== SLY41 Uncharacterized transporter SLY41 in Saccharomyces cerevisiae [P22215] ==

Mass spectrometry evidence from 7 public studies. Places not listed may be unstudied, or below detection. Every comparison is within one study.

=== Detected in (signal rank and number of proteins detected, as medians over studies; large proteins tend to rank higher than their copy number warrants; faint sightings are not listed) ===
cultured cells | rank 2300 of 4300 (3 studies, 2200 to 2600)

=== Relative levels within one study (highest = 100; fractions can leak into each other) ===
fractions of cultured cells: ER membranes, Rtn1 immunoisolation 100, carbonate-washed membranes 29, crude membranes 12, whole 5

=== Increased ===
2 ug/ml tunicamycin (3 h) vs untreated, in whole-cell homogenate of Saccharomyces cerevisiae (strain SSY122) cells grown in SCD medium: quantified only in tunicamycin (n=3)

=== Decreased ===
37 °C for 60 min vs 25 °C, Hsf1-depleted Msn2/4-deleted cells, in Saccharomyces cerevisiae cells: 2× (n=3)
desiccated and rehydrated soluble fraction vs total lysate, in clarified lysate of Saccharomyces cerevisiae BY4742 cells from log-phase culture: 3.7× (n=3)